VSR3 – Vacuolar-sorting receptor 3, Arabidopsis thaliana

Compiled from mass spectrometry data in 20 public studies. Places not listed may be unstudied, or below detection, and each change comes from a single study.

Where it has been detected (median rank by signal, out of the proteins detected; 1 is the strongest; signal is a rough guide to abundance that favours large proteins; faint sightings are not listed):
root  no. 940 of 6600 (3 studies, 140 to 2000)
leaf epidermis (Arabidopsis thaliana with Fusarium graminearum)  no. 1000 of 3600 (1 study)
mature pollen  no. 1200 of 3700 (1 study)
seedling  no. 1400 of 5400 (5 studies, 550 to 4300)
shoot  no. 1600 of 6100 (2 studies, 220 to 3100)
leaf epidermis  no. 1300 of 3700 (1 study)
rosette  no. 2200 of 4600 (2 studies, 950 to 3400)
dry seed  no. 1700 of 2800 (1 study)
seed  no. 4000 of 7800 (1 study)
whole plant  no. 4000 of 7500 (2 studies, 1200 to 6800)

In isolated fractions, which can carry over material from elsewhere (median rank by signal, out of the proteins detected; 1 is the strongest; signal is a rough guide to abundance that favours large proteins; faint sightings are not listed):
cultured cells, clathrin-coated vesicles  no. 260 of 3400 (1 study)
root, plasma membrane  no. 490 of 4800 (1 study)
inflorescence, nuclei-enriched extract  no. 610 of 3200 (1 study)

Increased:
pNHP1 line vs wild type [leaves of 28-day-old Arabidopsis thaliana plants]: 1.5x (n=3)
pNHP2 line vs wild type [leaves of 28-day-old Arabidopsis thaliana plants]: 1.5x (n=3)

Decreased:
carbon starvation vs control with carbon, in atg7 knockout [Arabidopsis thaliana plants]: 1.7x (n=4)
carbon starvation vs control with carbon, in atg8 nine-gene mutant [Arabidopsis thaliana plants]: 1.6x (n=4)